Arabidopsis thaliana At1g21000 At1g21000/F9H16_1

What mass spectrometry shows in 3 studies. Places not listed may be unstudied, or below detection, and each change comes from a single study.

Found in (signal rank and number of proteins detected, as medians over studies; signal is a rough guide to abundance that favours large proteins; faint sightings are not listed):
seed	no. 1000 of 7800 (1 study)
whole plant	no. 3900 of 10000 (1 study)

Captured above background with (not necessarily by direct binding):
histone H2B-TurboID pull-down vs nuclear TurboID-YFP control, in biotin-labelled streptavidin pull-downs from transgenic Arabidopsis thaliana seedlings expressing nuclear TurboID-YFP: 3.4x (n=3)